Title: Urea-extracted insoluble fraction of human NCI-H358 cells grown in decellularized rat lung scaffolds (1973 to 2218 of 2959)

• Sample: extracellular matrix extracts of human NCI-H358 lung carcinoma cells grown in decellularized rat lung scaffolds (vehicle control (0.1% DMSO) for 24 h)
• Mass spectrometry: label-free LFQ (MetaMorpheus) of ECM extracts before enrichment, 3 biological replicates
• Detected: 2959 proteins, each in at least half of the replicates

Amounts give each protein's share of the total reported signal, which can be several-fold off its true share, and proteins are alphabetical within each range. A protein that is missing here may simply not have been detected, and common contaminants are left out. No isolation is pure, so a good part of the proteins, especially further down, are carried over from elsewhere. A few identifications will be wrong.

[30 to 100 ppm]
Alanyl-tRNA editing protein Aarsd1 (AARSD1): usual location: cytoplasm; Phosphatidylserine lipase ABHD16A (ABHD16A): usual location: membrane; Abl interactor 1 (ABI1): usual location: cytoplasm and nucleus; Acetyl-CoA carboxylase 1 (Acaca) from Rattus norvegicus: usual location: cytoplasm and cytosol; Long-chain specific acyl-CoA dehydrogenase, mitochondrial (Acadl) from Rattus norvegicus: usual location: mitochondrion; Acyl-coenzyme A thioesterase 13 (ACOT13): usual location: cytoplasm and cytosol; Acyl-coenzyme A thioesterase 8 (ACOT8): usual location: peroxisome; Acyl-coenzyme A thioesterase 9, mitochondrial (ACOT9): usual location: mitochondrion; Low molecular weight phosphotyrosine protein phosphatase (ACP1): usual location: cytoplasm; Alcohol dehydrogenase class-3 (ADH5): usual location: cytoplasm; Acylglycerol kinase, mitochondrial (AGK): usual location: mitochondrion; Glycogen debranching enzyme (AGL): usual location: cytoplasm; Aldo-keto reductase family 1 member A1 (AKR1A1): usual location: cytoplasm and cytosol; Annexin A2 (Anxa2) from Rattus norvegicus: usual location: secreted and extracellular space; AP-1 complex-associated regulatory protein (AP1AR): usual location: Golgi and late endosome; ADP-ribosylation factor GTPase-activating protein 3 (ARFGAP3): usual location: cytoplasm and Golgi; Actin-related protein 2/3 complex subunit 3 (ARPC3): usual location: cytoplasm and cytoskeleton; Plasma membrane calcium-transporting ATPase 1 (Atp2b1) from Rattus norvegicus: usual location: cell membrane and basolateral cell membrane; ATP synthase F(1) complex subunit epsilon, mitochondrial (Atp5f1e) from Rattus norvegicus: usual location: mitochondrion; Beta-2-microglobulin (B2M): usual location: secreted and cell surface; BRISC and BRCA1-A complex member 1 (BABAM1): usual location: cytoplasm and nucleus; BRCA2 and CDKN1A-interacting protein (BCCIP): usual location: nucleus and cytoplasm; Transcription factor BTF3 homolog 4 (BTF3L4); Complement C3 (C3) from Rattus norvegicus: usual location: secreted and cell surface; Soluble calcium-activated nucleotidase 1 (CANT1): usual location: endoplasmic reticulum and Golgi; Adenylyl cyclase-associated protein 1 (Cap1) from Rattus norvegicus: usual location: cell membrane; F-actin-capping protein subunit alpha-2 (CAPZA2); Caspase recruitment domain-containing protein 19 (CARD19): usual location: nucleus and endoplasmic reticulum; Caspase-8 (CASP8): usual location: cytoplasm and nucleus; Coiled-coil domain-containing protein 134 (CCDC134): usual location: endoplasmic reticulum and secreted.
Serine/threonine-protein kinase MRCK beta (CDC42BPB): usual location: cytoplasm and cell membrane; Serine/threonine-protein kinase MRCK gamma (CDC42BPG): usual location: cytoplasm; CDP-diacylglycerol--inositol 3-phosphatidyltransferase (CDIPT): usual location: endoplasmic reticulum and cell membrane; CDK5 regulatory subunit-associated protein 3 (CDK5RAP3): usual location: endoplasmic reticulum and cytoplasm; Centrosomal protein of 131 kDa (CEP131): usual location: cytoplasm and cytoskeleton; Cingulin (CGN): usual location: cell junction and tight junction; Carbohydrate sulfotransferase 5 (CHST5): usual location: Golgi; Chloride intracellular channel protein 4 (CLIC4): usual location: cytoplasm and cytoskeleton; Calsyntenin-1 (CLSTN1): usual location: postsynaptic cell membrane and endoplasmic reticulum; Collagen alpha-1(III) chain (Col3a1) from Rattus norvegicus: usual location: secreted and extracellular space; Coatomer subunit gamma-2 (COPG2): usual location: cytoplasm and cytosol; Catenin alpha-2 (CTNNA2): usual location: cell membrane and cytoplasm; Lysosomal protective protein (CTSA): usual location: lysosome; Cathepsin B (CTSB): usual location: lysosome and melanosome; Src substrate cortactin (CTTN): usual location: cytoplasm and cytoskeleton; Drebrin-like protein (DBNL): usual location: cytoplasm and cytoskeleton; Protocadherin-23 (DCHS2): usual location: membrane; Dynactin subunit 1 (Dctn1) from Rattus norvegicus: usual location: cytoplasm and cytoskeleton; Dynactin subunit 2 (DCTN2): usual location: cytoplasm and cytoskeleton; ATP-dependent RNA helicase DDX54 (DDX54): usual location: nucleus and nucleolus; ATP-dependent RNA helicase DHX30 (DHX30): usual location: cytoplasm and mitochondrion; Exosome complex exonuclease RRP44 (DIS3): usual location: cytoplasm and nucleus; Dynein axonemal assembly factor 5 (DNAAF5): usual location: cytoplasm and dynein axonemal particle; DnaJ homolog subfamily B member 2 (DNAJB2): usual location: cytoplasm and nucleus; 5-hydroxymethyl-dUMP N-hydrolase (DNPH1): usual location: cytoplasm and nucleus; Cytoplasmic dynein 2 heavy chain 1 (DYNC2H1): usual location: cytoplasm and cytoskeleton; Cilium assembly protein DZIP1L (DZIP1L): usual location: cytoplasm and cytoskeleton; Probable rRNA-processing protein EBP2 (EBNA1BP2): usual location: nucleus and nucleolus; Epidermal growth factor receptor (EGFR): usual location: cell membrane and endoplasmic reticulum; EH domain-binding protein 1 (EHBP1): usual location: cytoplasm and membrane.
Translation initiation factor eIF2B subunit delta (EIF2B4): usual location: cytoplasm and cytosol; Elongator complex protein 3 (ELP3): usual location: cytoplasm and nucleus; ER membrane protein complex subunit 10 (EMC10): usual location: endoplasmic reticulum and secreted; ER membrane protein complex subunit 3 (Emc3) from Rattus norvegicus: usual location: endoplasmic reticulum; Echinoderm microtubule-associated protein-like 6 (EML6): usual location: cytoplasm and cytoskeleton; Exocyst complex component 7 (EXOC7): usual location: cytoplasm and cytosol; Exosome complex component 10 (EXOSC10): usual location: cytoplasm and nucleus; Exosome complex component RRP40 (EXOSC3): usual location: cytoplasm and nucleus; Exosome complex component MTR3 (EXOSC6): usual location: cytoplasm and nucleus; Fibulin-2 (FBLN2): usual location: secreted and extracellular space; Farnesyl pyrophosphate synthase (FDPS): usual location: cytoplasm; FH1/FH2 domain-containing protein 1 (FHOD1): usual location: cytoplasm and cytoskeleton; Peptidyl-prolyl cis-trans isomerase FKBP9 (FKBP9): usual location: endoplasmic reticulum; Gigaxonin (GAN): usual location: cytoplasm and cytoskeleton; Transcriptional repressor p66-beta (GATAD2B): usual location: nucleus and chromosome; PDZ domain-containing protein GIPC1 (GIPC1): usual location: cytoplasm and membrane; Lactoylglutathione lyase (GLO1); Golgin subfamily B member 1 (GOLGB1): usual location: Golgi; Protein GOLM2 (GOLM2): usual location: membrane; Golgi pH regulator A (GPR89A): usual location: Golgi; Glutathione peroxidase 3 (GPX3): usual location: secreted; Gasdermin-D (GSDMD): usual location: cytoplasm and cytosol; Glutathione S-transferase omega-1 (GSTO1): usual location: cytoplasm and cytosol; Guanylate cyclase 2D (Gucy2d) from Rattus norvegicus: usual location: cell projection and cilium membrane; Histone H1.4 (H1-4): usual location: nucleus and chromosome; Histone H2A type 2-B (H2AC21): usual location: nucleus and chromosome; Histone H2B type 2-F (H2BC18): usual location: nucleus and chromosome; Protein Hook homolog 3 (HOOK3): usual location: cytoplasm and cytoskeleton; Inactive hydroxysteroid dehydrogenase-like protein 1 (HSDL1): usual location: mitochondrion; Inositol monophosphatase 1 (IMPA1): usual location: cytoplasm.
Importin subunit alpha-5 (KPNA1): usual location: cytoplasm and nucleus; Importin subunit alpha-4 (KPNA3): usual location: cytoplasm and nucleus; Keratin, type I cytoskeletal 19 (Krt19) from Rattus norvegicus; Ragulator complex protein LAMTOR3 (LAMTOR3): usual location: late endosome membrane; La-related protein 4 (LARP4): usual location: cytoplasm and stress granule; Ribosomal biogenesis protein LAS1L (LAS1L): usual location: nucleus and nucleolus; L-lactate dehydrogenase A chain (Ldha) from Rattus norvegicus: usual location: cytoplasm; Galectin-9 (LGALS9): usual location: cytoplasm and nucleus; Protein ERGIC-53 (Lman1) from Rattus norvegicus: usual location: endoplasmic reticulum and Golgi; Prelamin-A/C (Lmna) from Rattus norvegicus: usual location: nucleus and nucleoplasm; U6 snRNA-associated Sm-like protein LSm6 (LSM6): usual location: cytoplasm and nucleus; Acyl-protein thioesterase 2 (LYPLA2): usual location: cytoplasm; m-AAA protease-interacting protein 1, mitochondrial (MAIP1): usual location: mitochondrion; Microtubule-associated protein 1B (MAP1B): usual location: cytoplasm and cytoskeleton; Dual specificity mitogen-activated protein kinase kinase 2 (MAP2K2): usual location: cytoplasm and membrane; Myoglobin (Mb) from Rattus norvegicus: usual location: cytoplasm and sarcoplasm; NAD-dependent malic enzyme, mitochondrial (ME2): usual location: mitochondrion; [F-actin]-monooxygenase MICAL2 (MICAL2): usual location: nucleus and cytoplasm; Helicase MOV-10 (MOV10): usual location: cytoplasm and p-body; U3 small nucleolar ribonucleoprotein protein MPP10 (MPHOSPH10): usual location: nucleus and nucleolus; Large ribosomal subunit protein bL21m (MRPL21): usual location: mitochondrion; Large ribosomal subunit protein mL38 (MRPL38): usual location: mitochondrion; Large ribosomal subunit protein uL4m (MRPL4): usual location: mitochondrion; Small ribosomal subunit protein bS1m (MRPS28): usual location: mitochondrion; Metaxin-3 (MTX3): usual location: mitochondrion; Mucin-1 (MUC1): usual location: apical cell membrane and secreted; Unconventional myosin-Ic (Myo1c) from Rattus norvegicus: usual location: cytoplasm and nucleus; Myomesin-1 (MYOM1): usual location: cytoplasm and myofibril; N-acetyl-D-glucosamine kinase (NAGK); Nuclear cap-binding protein subunit 2 (NCBP2): usual location: nucleus and cytoplasm.
NADH dehydrogenase [ubiquinone] 1 alpha subcomplex subunit 2 (NDUFA2): usual location: mitochondrion; NADH dehydrogenase [ubiquinone] 1 subunit C2 (NDUFC2): usual location: mitochondrion; NADH dehydrogenase [ubiquinone] iron-sulfur protein 5 (NDUFS5): usual location: mitochondrion; NADH dehydrogenase [ubiquinone] iron-sulfur protein 6, mitochondrial (NDUFS6): usual location: mitochondrion; Ubiquitin-like protein NEDD8 (NEDD8): usual location: nucleus; Sialidase-1 (NEU1): usual location: lysosome and cell membrane; Nucleoside diphosphate kinase A (NME1): usual location: cytoplasm and nucleus; Nucleolar complex protein 2 homolog (NOC2L): usual location: nucleus and nucleoplasm; Nucleolar protein 6 (NOL6): usual location: nucleus and nucleolus; BOS complex subunit NOMO1 (NOMO1): usual location: endoplasmic reticulum; Nucleolar protein 9 (NOP9); Neuroplastin (NPTN): usual location: cell membrane and postsynaptic density; Neuropilin-2 (NRP2): usual location: membrane and secreted; Netrin-4 (NTN4): usual location: secreted and extracellular space; Nuclear pore complex protein Nup133 (NUP133): usual location: nucleus and nuclear pore complex; Nucleoporin Nup43 (NUP43): usual location: chromosome and centromere; Opioid growth factor receptor (OGFR): usual location: cytoplasm and nucleus; tRNA N6-adenosine threonylcarbamoyltransferase (OSGEP): usual location: cytoplasm and nucleus; Oligosaccharyltransferase complex subunit OSTC (Ostc) from Rattus norvegicus: usual location: endoplasmic reticulum and membrane; Osteoclast-stimulating factor 1 (OSTF1): usual location: cytoplasm; Deubiquitinase OTUD6B (OTUD6B); Lymphokine-activated killer T-cell-originated protein kinase (PBK); Proliferating cell nuclear antigen (Pcna) from Rattus norvegicus: usual location: nucleus; Pyridoxal-dependent decarboxylase domain-containing protein 1 (PDXDC1); Proline-, glutamic acid- and leucine-rich protein 1 (PELP1): usual location: nucleus and nucleolus; Phosphoglycerate mutase 2 (Pgam2) from Rattus norvegicus; Phosphatidylinositol 5-phosphate 4-kinase type-2 gamma (PIP4K2C): usual location: endoplasmic reticulum and cytoplasm; Pogo transposable element with ZNF domain (POGZ): usual location: nucleus and chromosome; DNA-directed RNA polymerase II subunit RPB3 (POLR2C): usual location: nucleus; Inorganic pyrophosphatase (PPA1): usual location: cytoplasm.
Protein phosphatase methylesterase 1 (PPME1); Serine/threonine-protein phosphatase 2A 56 kDa regulatory subunit alpha isoform (PPP2R5A): usual location: cytoplasm and nucleus; Peroxiredoxin-4 (PRDX4): usual location: cytoplasm and endoplasmic reticulum; Bone marrow proteoglycan (Prg2) from Rattus norvegicus: usual location: secreted; Endothelial protein C receptor (PROCR): usual location: membrane; U4/U6 small nuclear ribonucleoprotein Prp3 (PRPF3): usual location: nucleus; Pre-mRNA-splicing factor 38A (PRPF38A): usual location: nucleus; Small ribosomal subunit protein mS39 (PTCD3): usual location: mitochondrion; Prostaglandin E synthase (PTGES): usual location: membrane and cytoplasm; Focal adhesion kinase 1 (Ptk2) from Rattus norvegicus: usual location: cell junction and focal adhesion; Pumilio homolog 2 (PUM2): usual location: cytoplasm and cytoplasmic granule; Pumilio homolog 3 (PUM3): usual location: nucleus and nucleolus; Glycogen phosphorylase, muscle form (PYGM); Ras-related protein Rab-27B (RAB27B): usual location: membrane and late endosome; Rab3 GTPase-activating protein non-catalytic subunit (RAB3GAP2): usual location: cytoplasm and endoplasmic reticulum; Ras-related protein Rab-5B (RAB5B): usual location: cell membrane and early endosome membrane; Ras-related protein Rap-2b (RAP2B): usual location: recycling endosome membrane; Ribonucleoprotein PTB-binding 1 (RAVER1): usual location: nucleus and cytoplasm; Pre-mRNA-splicing factor RBM22 (Rbm22) from Rattus norvegicus: usual location: nucleus and cytoplasm; RNA-binding protein 28 (RBM28): usual location: nucleus and nucleolus; Retinol dehydrogenase 14 (RDH14); DNA-binding protein REPIN1 (REPIN1): usual location: nucleus and cytoplasm; E3 ubiquitin-protein ligase BRE1A (RNF20): usual location: nucleus; E3 ubiquitin-protein ligase RNF5 (Rnf5) from Rattus norvegicus: usual location: cell membrane and mitochondrion; RNA-binding protein with serine-rich domain 1 (RNPS1): usual location: nucleus and cytoplasm; Reactive oxygen species modulator 1 (ROMO1): usual location: mitochondrion; Large ribosomal subunit protein eL36 (RPL36): usual location: cytoplasm and cytosol; Ribosomal protein S6 kinase alpha-4 (RPS6KA4): usual location: nucleus; Ras-related protein R-Ras (Rras) from Rattus norvegicus: usual location: cell membrane; RNA polymerase-associated protein RTF1 homolog (RTF1): usual location: nucleus and nucleoplasm.
Protein S100-A13 (S100A13): usual location: cytoplasm and secreted; SUMO-activating enzyme subunit 1 (SAE1): usual location: nucleus; Small COPII coat GTPase SAR1A (SAR1A): usual location: endoplasmic reticulum and Golgi; Sciellin (SCEL): usual location: cytoplasm and membrane; N-terminal kinase-like protein (SCYL1): usual location: cytoplasm and cytoskeleton; SEC14-like protein 2 (Sec14l2) from Rattus norvegicus: usual location: cytoplasm and nucleus; Protein transport protein Sec24A (SEC24A): usual location: cytoplasmic vesicle and copii-coated vesicle membrane; Protein transport protein Sec24D (SEC24D): usual location: cytoplasmic vesicle and copii-coated vesicle membrane; Translocation protein SEC63 homolog (SEC63): usual location: endoplasmic reticulum; Leukocyte elastase inhibitor (SERPINB1): usual location: secreted and cytoplasm; Solute carrier family 25 member 44 (SLC25A44): usual location: mitochondrion; Zinc transporter 7 (SLC30A7): usual location: Golgi and cytoplasmic vesicle; Zinc transporter ZIP4 (SLC39A4): usual location: cell membrane and recycling endosome membrane; SWI/SNF-related matrix-associated actin-dependent regulator of chromatin subfamily A member 4 (SMARCA4): usual location: nucleus; SWI/SNF complex subunit SMARCC1 (SMARCC1): usual location: nucleus and cytoplasm; Spermine synthase (SMS); Synaptosomal-associated protein 23 (SNAP23): usual location: cell membrane and synapse; Putative small nuclear ribonucleoprotein G-like protein 15 (SNRPGP15): usual location: nucleus; Mitochondrial inner membrane m-AAA protease component paraplegin (SPG7): usual location: mitochondrion; 28S rRNA (uridine-N(3))-methyltransferase (SPOUT1): usual location: cytoplasm and cytoskeleton; SRSF protein kinase 1 (SRPK1): usual location: cytoplasm and nucleus; Double-stranded RNA-binding protein Staufen homolog 2 (Stau2) from Rattus norvegicus: usual location: nucleus and nucleolus; Serine/threonine-protein kinase 10 (Stk10) from Rattus norvegicus: usual location: cell membrane; Serine/threonine-protein kinase 3 (STK3): usual location: cytoplasm and nucleus; Steryl-sulfatase (STS): usual location: cytoplasmic vesicle and secretory vesicle; Syntaxin-binding protein 3 (STXBP3): usual location: cytoplasm and cytosol; Transcription elongation factor SPT5 (SUPT5H): usual location: nucleus; Antigen peptide transporter 2 (TAP2): usual location: endoplasmic reticulum; Tubulin-folding cofactor B (TBCB): usual location: cytoplasm and cytoskeleton; Transcription elongation regulator 1 (TCERG1): usual location: nucleus.
Treacle protein (TCOF1): usual location: nucleus and nucleolus; Very-long-chain enoyl-CoA reductase (TECR): usual location: endoplasmic reticulum; Testis-expressed protein 10 (TEX10): usual location: nucleus and nucleoplasm; Alpha-globin transcription factor CP2 (TFCP2): usual location: nucleus; tRNA (32-2'-O)-methyltransferase regulator THADA (THADA); THUMP domain-containing protein 1 (THUMPD1); Transmembrane protein 126A (TMEM126A): usual location: mitochondrion; Mechanosensitive cation channel TMEM63A (TMEM63A): usual location: lysosome and early endosome membrane; DNA topoisomerase 2-alpha (Top2a) from Rattus norvegicus: usual location: cytoplasm and nucleus; Tumor protein D52 (TPD52); Tropomyosin alpha-4 chain (TPM4): usual location: cytoplasm and cytoskeleton; TPR and ankyrin repeat-containing protein 1 (TRANK1); Trafficking protein particle complex subunit 5 (TRAPPC5): usual location: Golgi and endoplasmic reticulum; E3 ubiquitin-protein ligase TRIM33 (TRIM33): usual location: nucleus; tRNA methyltransferase 10 homolog C (TRMT10C): usual location: mitochondrion; Tubulin alpha-1B chain (TUBA1B): usual location: cytoplasm and cytoskeleton; Thioredoxin domain-containing protein 17 (TXNDC17): usual location: cytoplasm; Thioredoxin reductase 1, cytoplasmic (TXNRD1): usual location: cytoplasm and nucleus; Ubiquitin-conjugating enzyme E2 C (UBE2C); Ubiquitin-conjugating enzyme E2 E3 (UBE2E3): usual location: nucleus and cytoplasm; Ubiquitin/ISG15-conjugating enzyme E2 L6 (UBE2L6); UBX domain-containing protein 7 (UBXN7): usual location: nucleus; Ubiquitin-fold modifier-conjugating enzyme 1 (Ufc1) from Rattus norvegicus; Ufm1-specific protease 2 (UFSP2): usual location: endoplasmic reticulum and cytoplasm; Ubiquinol-cytochrome c reductase complex assembly factor 1 (UQCC1): usual location: mitochondrion and cytoplasmic vesicle; Cytochrome b-c1 complex subunit 8 (UQCRQ): usual location: mitochondrion; UDP-glucuronic acid decarboxylase 1 (Uxs1) from Rattus norvegicus: usual location: Golgi; Versican core protein (VCAN): usual location: secreted and extracellular space; Vacuolar protein sorting-associated protein 26A (VPS26A): usual location: cytoplasm and endosome membrane; Vacuolar protein sorting-associated protein 29 (VPS29): usual location: cytoplasm and membrane.
Vacuolar protein sorting-associated protein 4B (VPS4B): usual location: late endosome membrane; Serine/threonine-protein kinase VRK1 (VRK1): usual location: nucleus and cytoplasm; WD repeat-containing protein 18 (WDR18): usual location: nucleus and nucleolus; Exportin-T (XPOT): usual location: nucleus and cytoplasm; YTH domain-containing family protein 2 (YTHDF2): usual location: cytoplasm and cytosol; YTH domain-containing family protein 3 (YTHDF3): usual location: cytoplasm and cytosol.